Title: Zfp37 (Zinc finger protein 37), Mus musculus

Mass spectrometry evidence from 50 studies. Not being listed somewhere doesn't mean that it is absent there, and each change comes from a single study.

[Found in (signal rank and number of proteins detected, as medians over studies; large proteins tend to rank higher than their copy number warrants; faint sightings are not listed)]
  tenocytes	#2300 of 6200 (1 study)
  retina	#2800 of 5800 (5 studies, 470 to 3500)
  cortical neurons (Mus musculus with West Nile virus)	#2600 of 4800 (1 study)
  spinal cord stem cell cultures	#2700 of 4900 (1 study)
  microglia	#3100 of 6500 (2 studies, 2100 to 4000)
  NSC-34 cells	#3200 of 6300 (1 study)
  glomerular endothelial cells	#2700 of 4000 (1 study)
  retinal progenitor cells	#2900 of 4700 (1 study)
  cortical neurons	#3100 of 5200 (4 studies, 2600 to 3600)
  striatum	#4300 of 8800 (1 study)
  forebrain	#4000 of 7600 (1 study)
  astrocytes	#3600 of 6100 (1 study)
  somites	#4100 of 7800 (1 study)
  ovary	#4200 of 7900 (1 study)
  brain	#3800 of 6600 (3 studies, 2800 to 5400)
  embryonic stem cells	#4100 of 7200 (3 studies, 3100 to 4200)
  posterior presomitic mesoderm	#4400 of 7800 (1 study)
  embryonic cerebral cortex	#3900 of 6200 (2 studies, 3200 to 4600)
  embryo head	#4400 of 7400 (1 study)
  hypothalamus	#4200 of 6000 (1 study)
  glomerulus	#4400 of 6300 (1 study)
  kidney	#5200 of 8200 (3 studies, 1300 to 7200)
  dorsal root ganglion	#5100 of 7600 (2 studies, 3700 to 6400)
  thoracic aorta	#5200 of 7900 (1 study)
  hippocampus	#5400 of 8400 (1 study)
  hepatoma cells	#5500 of 8600 (1 study)
  anterior presomitic mesoderm	#5100 of 7500 (1 study)
  glomeruli	#5900 of 9700 (1 study)

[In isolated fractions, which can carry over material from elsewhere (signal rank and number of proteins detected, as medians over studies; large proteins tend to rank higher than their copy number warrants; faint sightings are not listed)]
  embryonic stem cells, chromatin	#2100 of 7900 (1 study)

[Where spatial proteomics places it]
  nucleus, non-chromatin	E14TG2a cells
  nucleus, including nuclear pore complex	cortical neurons
  nuclear pore complex/nuclear	primary neurons

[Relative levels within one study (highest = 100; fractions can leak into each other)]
  liver 100, kidney 43, brain 15

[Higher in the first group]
  96 h vs 0 h [mouse embryonic stem cell-derived gastruloids]: quantified only in 96 h (n=3)
  120 h vs 0 h [mouse embryonic stem cell-derived gastruloids]: quantified only in 120 h (n=3)

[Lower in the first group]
  wild-type C. rodentium-attached cells (6 dpi) vs uninfected [EpCAM+ colonic epithelial cells sorted from distal colon of C57BL/6 mice]: 1.6-fold (n=3)
  CRM12 C. rodentium-attached cells (6 dpi) vs uninfected [EpCAM+ colonic epithelial cells sorted from distal colon of C57BL/6 mice]: 1.5-fold (n=3)
  day 3 vs day 0 of reprogramming, wild-type [mouse embryonic fibroblasts and early iPSC colonies during reprogramming with Yamanaka factors]: 3.2-fold (n=3)
  72 h of epiblast-like cell induction vs untreated [mouse embryonic stem cells (E14TG2a) differentiated towards epiblast-like cells]: 2.8-fold (n=4)
  Mov10l1 conditional knockout vs littermate control [testes of adult mice]: quantified only in Control (n=5)

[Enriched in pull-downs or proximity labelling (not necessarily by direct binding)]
  BMAL1 pull-down vs IgG control, ZT7 [chromatin immunoprecipitates from formaldehyde-crosslinked lung of C57BL/6N mice]: 2-fold (n=3)

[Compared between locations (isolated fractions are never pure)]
  cTECs vs mTECs [Mus musculus]: 1.9-fold lower (n=3)
  kidney vs brain [Mus musculus]: 2.7-fold higher (n=2)
  liver vs brain [Mus musculus]: 6.5-fold higher (n=2)
  outer nuclear layer vs photoreceptor segments, in control mice [Mus musculus]: 2.4-fold higher (n=6)

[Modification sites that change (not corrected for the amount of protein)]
  S590 phosphorylation (P17141): TNF vs untreated, both insulin-stimulated [mouse 3T3-L1 adipocytes differentiated in culture]: 1.6-fold higher (n=4)
  S590 phosphorylation (P17141): antimycin A vs untreated, both insulin-stimulated [mouse 3T3-L1 adipocytes differentiated in culture]: 1.5-fold higher (n=4)
  S69 phosphorylation (P17141): HBSS starvation (1 h) vs fed DMEM, in ULK1-re-expressing cells [ULK1/ULK2 double knockout mouse embryonic fibroblasts]: 1.6-fold higher (n=5)